# Pseudobacteroides cellulosolvens secreted cellulosome fraction (gel filtration peak I) from cellobiose-grown cultures (rows 1–203 of 1220)

Pseudobacteroides cellulosolvens is an anaerobic cellulolytic bacterium that builds cellulosomes. These are extracellular multi-enzyme complexes in which dockerin-bearing enzymes dock onto cohesin modules of scaffoldin proteins. Stationary-phase culture supernatant from growth on the disaccharide cellobiose was concentrated over a 300 kDa membrane. It was then separated by gel filtration, and this sample is the first of two high-molecular-weight peaks with activity on carboxymethylcellulose.

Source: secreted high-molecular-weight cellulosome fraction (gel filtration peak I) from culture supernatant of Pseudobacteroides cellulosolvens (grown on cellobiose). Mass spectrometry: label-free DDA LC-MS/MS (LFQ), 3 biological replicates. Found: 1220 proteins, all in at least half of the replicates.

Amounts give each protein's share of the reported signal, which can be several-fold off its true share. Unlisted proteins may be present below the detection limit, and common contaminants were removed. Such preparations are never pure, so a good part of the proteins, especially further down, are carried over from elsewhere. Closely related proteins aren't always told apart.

{"Gene": "Bccel_2753", "Name": "Cellulose 1,4-beta-cellobiosidase", "Abundance (%)": 7}
{"Gene": "Bccel_3672", "Name": "Cellulosome anchoring protein cohesin region", "Abundance (%)": 6.6}
{"Gene": "Bccel_2050", "Name": "Cellulosome anchoring protein cohesin region", "Abundance (%)": 5.3}
{"Gene": "Bccel_4931", "Name": "S-layer domain-containing protein", "Abundance (%)": 4.8}
{"Gene": "Bccel_0979", "Name": "Aldehyde-alcohol dehydrogenase", "Abundance (%)": 4.4}
{"Gene": "Bccel_3834", "Name": "Endoglucanase", "Abundance (%)": 3.3}
{"Gene": "Bccel_4718", "Name": "Cellulose 1,4-beta-cellobiosidase", "Abundance (%)": 2.2}
{"Gene": "Bccel_3831", "Name": "Pyruvate-flavodoxin oxidoreductase", "Abundance (%)": 2.1}
{"Gene": "Bccel_1985", "Name": "PKD domain containing protein", "Abundance (%)": 1.5}
{"Gene": "Bccel_2557", "Name": "Glucanase", "Abundance (%)": 1.5}
{"Gene": "Bccel_0986", "Name": "NADH dehydrogenase (Quinone)", "Abundance (%)": 1.4}
{"Gene": "Bccel_3755", "Name": "Glyceraldehyde-3-phosphate dehydrogenase", "Abundance (%)": 1.3}
{"Gene": "Bccel_1485", "Name": "Endoglucanase", "Abundance (%)": 1.2}
{"Gene": "Bccel_0156", "Name": "Sporulation protein YtfJ", "Abundance (%)": 1.1}
{"Gene": "Bccel_3715", "Name": "Fructose-1,6-bisphosphate aldolase, class II", "Abundance (%)": 1}
{"Gene": "Bccel_1491", "Name": "Beta-xylanase", "Abundance (%)": 0.99}
{"Gene": "Bccel_0985", "Name": "Hydrogenase, Fe-only", "Abundance (%)": 0.9}
{"Gene": "Bccel_0334", "Name": "S-layer domain-containing protein", "Abundance (%)": 0.87}
{"Gene": "Bccel_0485", "Name": "Cellulase", "Abundance (%)": 0.84}
{"Gene": "tuf", "Name": "Elongation factor Tu", "Abundance (%)": 0.82}
{"Gene": "pckG", "Name": "Phosphoenolpyruvate carboxykinase", "Abundance (%)": 0.79}
{"Gene": "Bccel_0913", "Name": "Dockerin domain-containing protein", "Abundance (%)": 0.78}
{"Gene": "Bccel_0989", "Name": "Extracellular solute-binding protein family 1", "Abundance (%)": 0.67}
{"Gene": "Bccel_0335", "Name": "Cellulosome anchoring protein cohesin region", "Abundance (%)": 0.67}
{"Gene": "Bccel_2280", "Name": "Hydrogenase, Fe-only", "Abundance (%)": 0.65}
{"Gene": "ldh", "Name": "L-lactate dehydrogenase", "Abundance (%)": 0.64}
{"Gene": "Bccel_1896", "Name": "Endoglucanase", "Abundance (%)": 0.62}
{"Gene": "Bccel_1922", "Name": "Copper amine oxidase-like domain-containing protein", "Abundance (%)": 0.57}
{"Gene": "Bccel_4177", "Name": "Glucuronoarabinoxylan endo-1,4-beta-xylanase", "Abundance (%)": 0.57}
{"Gene": "Bccel_5635", "Name": "Dockerin domain-containing protein", "Abundance (%)": 0.55}
{"Gene": "groL", "Name": "60 kDa chaperonin", "Abundance (%)": 0.5}
{"Gene": "Bccel_0992", "Name": "Endoglucanase", "Abundance (%)": 0.5}
{"Gene": "Bccel_1393", "Name": "Cellulosome anchoring protein cohesin region", "Abundance (%)": 0.44}
{"Gene": "Bccel_2281", "Name": "NADH dehydrogenase (Quinone)", "Abundance (%)": 0.44}
{"Gene": "Bccel_0634", "Name": "Carbohydrate binding family 6", "Abundance (%)": 0.42}
{"Gene": "pfp", "Name": "Pyrophosphate--fructose 6-phosphate 1-phosphotransferase", "Abundance (%)": 0.42}
{"Gene": "Bccel_1632", "Name": "Beta-xylanase", "Abundance (%)": 0.42}
{"Gene": "Bccel_3943", "Name": "Glycoside hydrolase family 5", "Abundance (%)": 0.42}
{"Gene": "Bccel_2761", "Name": "Carbohydrate binding family 6", "Abundance (%)": 0.4}
{"Gene": "Bccel_1807", "Name": "Copper amine oxidase-like domain-containing protein", "Abundance (%)": 0.39}
{"Gene": "Bccel_1330", "Name": "Endoglucanase", "Abundance (%)": 0.39}
{"Gene": "Bccel_3527", "Name": "Licheninase", "Abundance (%)": 0.39}
{"Gene": "Bccel_2462", "Name": "Lipolytic protein G-D-S-L family", "Abundance (%)": 0.38}
{"Gene": "Bccel_0290", "Name": "Cellulase", "Abundance (%)": 0.38}
{"Gene": "Bccel_5515", "Name": "RHS repeat-associated core domain containing protein-containing protein", "Abundance (%)": 0.37}
{"Gene": "Bccel_3813", "Name": "Glucanase", "Abundance (%)": 0.36}
{"Gene": "Bccel_0820", "Name": "Glucanase", "Abundance (%)": 0.36}
{"Gene": "Bccel_2823", "Name": "Glucanase", "Abundance (%)": 0.35}
{"Gene": "Bccel_3479", "Name": "Prepilin-type N-terminal cleavage/methylation domain-containing protein", "Abundance (%)": 0.34}
{"Gene": "Bccel_1199", "Name": "Endoglucanase", "Abundance (%)": 0.34}
{"Gene": "Bccel_3368", "Name": "Pyruvate, phosphate dikinase", "Abundance (%)": 0.33}
{"Gene": "Bccel_1495", "Name": "Glycoside hydrolase family 5", "Abundance (%)": 0.32}
{"Gene": "Bccel_4152", "Name": "Pectate lyase/Amb allergen", "Abundance (%)": 0.31}
{"Gene": "Bccel_0309", "Name": "Peptidylprolyl isomerase", "Abundance (%)": 0.31}
{"Gene": "Bccel_1274", "Name": "Spore coat protein CotH", "Abundance (%)": 0.31}
{"Gene": "fusA", "Name": "Elongation factor G", "Abundance (%)": 0.31}
{"Gene": "Bccel_2329", "Name": "Peptidase domain protein", "Abundance (%)": 0.3}
{"Gene": "Bccel_1486", "Name": "Beta-xylanase", "Abundance (%)": 0.28}
{"Gene": "Bccel_0908", "Name": "S-layer domain-containing protein", "Abundance (%)": 0.28}
{"Gene": "Bccel_1843", "Name": "Two component regulator three Y domain-containing protein", "Abundance (%)": 0.28}
{"Gene": "Bccel_4932", "Name": "Dockerin domain-containing protein", "Abundance (%)": 0.28}
{"Gene": "Bccel_3814", "Name": "Endo-1,4-beta-xylanase", "Abundance (%)": 0.27}
{"Gene": "Bccel_1216", "Name": "Coagulation factor 5/8 type domain protein", "Abundance (%)": 0.26}
{"Gene": "tsf", "Name": "Elongation factor Ts", "Abundance (%)": 0.25}
{"Gene": "rpsB", "Name": "30S ribosomal protein S2", "Abundance (%)": 0.25}
{"Gene": "rpsM", "Name": "30S ribosomal protein S13", "Abundance (%)": 0.25}
{"Gene": "metK", "Name": "S-adenosylmethionine synthase", "Abundance (%)": 0.25}
{"Gene": "Bccel_1260", "Name": "Endo-1,4-beta-xylanase", "Abundance (%)": 0.25}
{"Gene": "Bccel_2277", "Name": "Cellulosome anchoring protein cohesin region", "Abundance (%)": 0.24}
{"Gene": "Bccel_2493", "Name": "Spore coat protein CotH", "Abundance (%)": 0.24}
{"Gene": "Bccel_5189", "Name": "Endoglucanase", "Abundance (%)": 0.24}
{"Gene": "pheT", "Name": "Phenylalanine--tRNA ligase beta subunit", "Abundance (%)": 0.24}
{"Gene": "ilvC", "Name": "Ketol-acid reductoisomerase (NADP(+))", "Abundance (%)": 0.24}
{"Gene": "rpsD", "Name": "30S ribosomal protein S4", "Abundance (%)": 0.23}
{"Gene": "leuA", "Name": "2-isopropylmalate synthase", "Abundance (%)": 0.23}
{"Gene": "Bccel_0534", "Name": "Uncharacterized protein", "Abundance (%)": 0.23}
{"Gene": "rpoB", "Name": "DNA-directed RNA polymerase subunit beta", "Abundance (%)": 0.22}
{"Gene": "Bccel_5136", "Name": "Cellulose 1,4-beta-cellobiosidase", "Abundance (%)": 0.22}
{"Gene": "Bccel_1474", "Name": "Oxaloacetate decarboxylase", "Abundance (%)": 0.22}
{"Gene": "Bccel_5740", "Name": "Membrane-associated protease 1", "Abundance (%)": 0.22}
{"Gene": "Bccel_0526", "Name": "Transglutaminase domain-containing protein", "Abundance (%)": 0.21}
{"Gene": "Bccel_0928", "Name": "Copper amine oxidase-like domain-containing protein", "Abundance (%)": 0.21}
{"Gene": "Bccel_1293", "Name": "Leucine-rich repeat-containing protein", "Abundance (%)": 0.21}
{"Gene": "Bccel_0904", "Name": "Glycosyltransferase 36", "Abundance (%)": 0.21}
{"Gene": "Bccel_4663", "Name": "Malate dehydrogenase (Oxaloacetate-decarboxylating) (NADP(+))", "Abundance (%)": 0.21}
{"Gene": "Bccel_5216", "Name": "Cellulose 1,4-beta-cellobiosidase", "Abundance (%)": 0.2}
{"Gene": "Bccel_1364", "Name": "Regulator of chromosome condensation RCC1", "Abundance (%)": 0.2}
{"Gene": "Bccel_0909", "Name": "Endoglucanase", "Abundance (%)": 0.2}
{"Gene": "pfkA", "Name": "ATP-dependent 6-phosphofructokinase", "Abundance (%)": 0.2}
{"Gene": "Bccel_4825", "Name": "NC domain protein", "Abundance (%)": 0.2}
{"Gene": "Bccel_1871", "Name": "S-layer domain-containing protein", "Abundance (%)": 0.2}
{"Gene": "Bccel_1986", "Name": "Peptidase domain protein", "Abundance (%)": 0.2}
{"Gene": "rplB", "Name": "50S ribosomal protein L2", "Abundance (%)": 0.19}
{"Gene": "Bccel_0895", "Name": "Cellulose 1,4-beta-cellobiosidase", "Abundance (%)": 0.19}
{"Gene": "Bccel_0497", "Name": "Arabinogalactan endo-beta-1,4-galactanase", "Abundance (%)": 0.19}
{"Gene": "Bccel_1254", "Name": "Carbohydrate binding family 6", "Abundance (%)": 0.19}
{"Gene": "glyA", "Name": "Serine hydroxymethyltransferase", "Abundance (%)": 0.19}
{"Gene": "Bccel_5620", "Name": "Lipolytic protein G-D-S-L family", "Abundance (%)": 0.18}
{"Gene": "Bccel_5539", "Name": "Dockerin domain-containing protein", "Abundance (%)": 0.18}
{"Gene": "Bccel_5627", "Name": "Dockerin domain-containing protein", "Abundance (%)": 0.18}
{"Gene": "Bccel_5737", "Name": "Leucine rich repeat 4", "Abundance (%)": 0.18}
{"Gene": "rpoC", "Name": "DNA-directed RNA polymerase subunit beta", "Abundance (%)": 0.18}
{"Gene": "Bccel_2002", "Name": "Cellulase", "Abundance (%)": 0.17}
{"Gene": "Bccel_2661", "Name": "Uncharacterized protein", "Abundance (%)": 0.17}
{"Gene": "Bccel_1280", "Name": "Cellulase", "Abundance (%)": 0.17}
{"Gene": "Bccel_0690", "Name": "Glycoside hydrolase family 8", "Abundance (%)": 0.17}
{"Gene": "Bccel_2049", "Name": "Cellulosome anchoring protein cohesin region", "Abundance (%)": 0.17}
{"Gene": "ileS", "Name": "Isoleucine--tRNA ligase", "Abundance (%)": 0.17}
{"Gene": "Bccel_4537", "Name": "Phosphodiester glycosidase domain-containing protein", "Abundance (%)": 0.17}
{"Gene": "Bccel_0866", "Name": "Dockerin domain-containing protein", "Abundance (%)": 0.17}
{"Gene": "Bccel_4940", "Name": "Dockerin domain-containing protein", "Abundance (%)": 0.16}
{"Gene": "Bccel_4861", "Name": "HtrA2 peptidase", "Abundance (%)": 0.16}
{"Gene": "Bccel_1297", "Name": "3-oxoacyl-[acyl-carrier-protein] synthase 2", "Abundance (%)": 0.16}
{"Gene": "tig", "Name": "Trigger factor", "Abundance (%)": 0.16}
{"Gene": "Bccel_3616", "Name": "Cellulose 1,4-beta-cellobiosidase", "Abundance (%)": 0.16}
{"Gene": "rplC", "Name": "50S ribosomal protein L3", "Abundance (%)": 0.15}
{"Gene": "Bccel_4701", "Name": "Secretion protein HlyD family protein", "Abundance (%)": 0.15}
{"Gene": "Bccel_1300", "Name": "Malonyl CoA-acyl carrier protein transacylase", "Abundance (%)": 0.15}
{"Gene": "Bccel_1292", "Name": "S-layer domain-containing protein", "Abundance (%)": 0.15}
{"Gene": "Bccel_3230", "Name": "Dockerin type 1 protein", "Abundance (%)": 0.15}
{"Gene": "Bccel_3709", "Name": "Heat shock protein Hsp90", "Abundance (%)": 0.15}
{"Gene": "Bccel_0502", "Name": "Calcineurin-like phosphoesterase superfamily domain containing protein", "Abundance (%)": 0.14}
{"Gene": "Bccel_0987", "Name": "NADH dehydrogenase (Ubiquinone) 24 kDa subunit", "Abundance (%)": 0.14}
{"Gene": "Bccel_4006", "Name": "Rubrerythrin", "Abundance (%)": 0.14}
{"Gene": "Bccel_4429", "Name": "Dockerin domain-containing protein", "Abundance (%)": 0.14}
{"Gene": "thrS", "Name": "Threonine--tRNA ligase", "Abundance (%)": 0.13}
{"Gene": "Bccel_5739", "Name": "Uncharacterized protein", "Abundance (%)": 0.13}
{"Gene": "Bccel_3733", "Name": "Beta-xylanase", "Abundance (%)": 0.13}
{"Gene": "Bccel_3606", "Name": "Copper amine oxidase-like domain-containing protein", "Abundance (%)": 0.13}
{"Gene": "Bccel_2331", "Name": "Uncharacterized protein", "Abundance (%)": 0.12}
{"Gene": "Bccel_3980", "Name": "Isocitrate dehydrogenase", "Abundance (%)": 0.12}
{"Gene": "Bccel_4652", "Name": "TraB determinant protein", "Abundance (%)": 0.12}
{"Gene": "Bccel_0521", "Name": "Cellulase", "Abundance (%)": 0.12}
{"Gene": "dnaK", "Name": "Chaperone protein DnaK", "Abundance (%)": 0.12}
{"Gene": "Bccel_1767", "Name": "S-layer domain-containing protein", "Abundance (%)": 0.12}
{"Gene": "leuC", "Name": "3-isopropylmalate dehydratase large subunit", "Abundance (%)": 0.12}
{"Gene": "rpsC", "Name": "30S ribosomal protein S3", "Abundance (%)": 0.12}
{"Gene": "Bccel_0991", "Name": "Glycoside hydrolase family 5", "Abundance (%)": 0.11}
{"Gene": "Bccel_2290", "Name": "Copper amine oxidase-like domain-containing protein", "Abundance (%)": 0.11}
{"Gene": "ispH", "Name": "4-hydroxy-3-methylbut-2-enyl diphosphate reductase", "Abundance (%)": 0.11}
{"Gene": "Bccel_0337", "Name": "NLP/P60 protein", "Abundance (%)": 0.11}
{"Gene": "Bccel_2015", "Name": "Glycerophosphoryl diester phosphodiesterase", "Abundance (%)": 0.11}
{"Gene": "secA", "Name": "Protein translocase subunit SecA", "Abundance (%)": 0.11}
{"Gene": "Bccel_2733", "Name": "Glucanase", "Abundance (%)": 0.11}
{"Gene": "Bccel_4424", "Name": "Copper amine oxidase-like domain-containing protein", "Abundance (%)": 0.11}
{"Gene": "Bccel_0917", "Name": "Mannan endo-1,4-beta-mannosidase", "Abundance (%)": 0.11}
{"Gene": "Bccel_1286", "Name": "Dockerin domain-containing protein", "Abundance (%)": 0.11}
{"Gene": "Bccel_1366", "Name": "Regulator of chromosome condensation RCC1", "Abundance (%)": 0.11}
{"Gene": "Bccel_3614", "Name": "Cellulose 1,4-beta-cellobiosidase", "Abundance (%)": 0.11}
{"Gene": "Bccel_1363", "Name": "PKD domain containing protein", "Abundance (%)": 0.11}
{"Gene": "Bccel_0154", "Name": "Lipoprotein", "Abundance (%)": 0.11}
{"Gene": "leuB", "Name": "3-isopropylmalate dehydrogenase", "Abundance (%)": 0.11}
{"Gene": "Bccel_5221", "Name": "S-layer domain-containing protein", "Abundance (%)": 0.11}
{"Gene": "Bccel_1743", "Name": "Glucuronoarabinoxylan endo-1,4-beta-xylanase", "Abundance (%)": 0.1}
{"Gene": "Bccel_0386", "Name": "Glycoside hydrolase family 5", "Abundance (%)": 0.1}
{"Gene": "Bccel_1808", "Name": "Cellulosome anchoring protein cohesin region", "Abundance (%)": 0.1}
{"Gene": "Bccel_2822", "Name": "Glycoside hydrolase family 43", "Abundance (%)": 0.1}
{"Gene": "Bccel_0665", "Name": "PA14 domain protein", "Abundance (%)": 0.1}
{"Gene": "rplT", "Name": "50S ribosomal protein L20", "Abundance (%)": 0.1}
{"Gene": "Bccel_0651", "Name": "DUF7507 domain-containing protein", "Abundance (%)": 0.099}
{"Gene": "Bccel_1999", "Name": "Uncharacterized protein", "Abundance (%)": 0.099}
{"Gene": "Bccel_1738", "Name": "Glucan endo-1,3-beta-D-glucosidase", "Abundance (%)": 0.098}
{"Gene": "Bccel_4116", "Name": "Glutamate dehydrogenase", "Abundance (%)": 0.098}
{"Gene": "fabH", "Name": "3-oxoacyl-[acyl-carrier-protein] synthase 3", "Abundance (%)": 0.097}
{"Gene": "lysS", "Name": "Lysine--tRNA ligase", "Abundance (%)": 0.096}
{"Gene": "Bccel_0535", "Name": "Spore coat protein CotH", "Abundance (%)": 0.096}
{"Gene": "Bccel_2005", "Name": "Glycosyltransferase 36", "Abundance (%)": 0.095}
{"Gene": "Bccel_2284", "Name": "NADH-quinone oxidoreductase, E subunit", "Abundance (%)": 0.095}
{"Gene": "Bccel_1766", "Name": "Uncharacterized protein", "Abundance (%)": 0.093}
{"Gene": "Bccel_0519", "Name": "Glucanase", "Abundance (%)": 0.093}
{"Gene": "Bccel_2337", "Name": "Aconitate hydratase", "Abundance (%)": 0.093}
{"Gene": "alaS", "Name": "Alanine--tRNA ligase", "Abundance (%)": 0.092}
{"Gene": "eno", "Name": "Enolase", "Abundance (%)": 0.091}
{"Gene": "rplP", "Name": "50S ribosomal protein L16", "Abundance (%)": 0.09}
{"Gene": "Bccel_5541", "Name": "Glycoside hydrolase family 30", "Abundance (%)": 0.09}
{"Gene": "Bccel_4153", "Name": "Uncharacterized protein", "Abundance (%)": 0.089}
{"Gene": "Bccel_0882", "Name": "Type 3a cellulose-binding domain protein", "Abundance (%)": 0.089}
{"Gene": "Bccel_3705", "Name": "Phosphoribosylformylglycinamidine synthase", "Abundance (%)": 0.088}
{"Gene": "rplD", "Name": "50S ribosomal protein L4", "Abundance (%)": 0.086}
{"Gene": "Bccel_2229", "Name": "6-deoxyerythronolide-B synthase, 3-oxoacyl-(Acyl-carrier-protein) reductase", "Abundance (%)": 0.086}
{"Gene": "Bccel_1240", "Name": "Acriflavin resistance protein", "Abundance (%)": 0.085}
{"Gene": "rplN", "Name": "50S ribosomal protein L14", "Abundance (%)": 0.085}
{"Gene": "rpsI", "Name": "30S ribosomal protein S9", "Abundance (%)": 0.085}
{"Gene": "rplL", "Name": "50S ribosomal protein L7/L12", "Abundance (%)": 0.084}
{"Gene": "Bccel_0881", "Name": "Cellulase", "Abundance (%)": 0.084}
{"Gene": "pdxS", "Name": "Pyridoxal 5-phosphate synthase subunit PdxS", "Abundance (%)": 0.084}
{"Gene": "rplA", "Name": "50S ribosomal protein L1", "Abundance (%)": 0.083}
{"Gene": "Bccel_3166", "Name": "Copper amine oxidase-like domain-containing protein", "Abundance (%)": 0.083}
{"Gene": "glyQS", "Name": "Glycine--tRNA ligase", "Abundance (%)": 0.081}
{"Gene": "Bccel_5400", "Name": "Cellulosome anchoring protein cohesin region", "Abundance (%)": 0.081}
{"Gene": "Bccel_1950", "Name": "Cellulase", "Abundance (%)": 0.079}
{"Gene": "Bccel_2454", "Name": "Glycoside hydrolase family 18", "Abundance (%)": 0.079}
{"Gene": "Bccel_4042", "Name": "SLH domain-containing protein", "Abundance (%)": 0.079}
{"Gene": "Bccel_4693", "Name": "Cellulosome anchoring protein cohesin region", "Abundance (%)": 0.078}
{"Gene": "Bccel_4682", "Name": "Long-chain-fatty-acid--CoA ligase", "Abundance (%)": 0.078}
{"Gene": "Bccel_4909", "Name": "Uncharacterized protein", "Abundance (%)": 0.077}
{"Gene": "clpP", "Name": "ATP-dependent Clp protease proteolytic subunit", "Abundance (%)": 0.077}
{"Gene": "Bccel_1813", "Name": "Copper amine oxidase-like domain-containing protein", "Abundance (%)": 0.076}
{"Gene": "Bccel_3671", "Name": "Phosphoglycerate dehydrogenase", "Abundance (%)": 0.076}
{"Gene": "Bccel_5442", "Name": "Copper amine oxidase-like domain-containing protein", "Abundance (%)": 0.075}
{"Gene": "Bccel_0490", "Name": "Carbohydrate-binding CenC domain protein", "Abundance (%)": 0.075}
{"Gene": "Bccel_5699", "Name": "APHP domain protein", "Abundance (%)": 0.075}
{"Gene": "Bccel_1250", "Name": "Mannan endo-1,4-beta-mannosidase", "Abundance (%)": 0.075}

A GH48-type cellulose 1,4-beta-cellobiosidase leads the list, followed by cohesin-bearing scaffoldins, an S-layer protein and many endoglucanases, xylanases and dockerin proteins. Cytoplasmic enzymes such as aldehyde-alcohol dehydrogenase, pyruvate-flavodoxin oxidoreductase and glyceraldehyde-3-phosphate dehydrogenase also rank high. They most likely come from cells that lysed in stationary-phase culture, so this fraction is not pure cellulosome.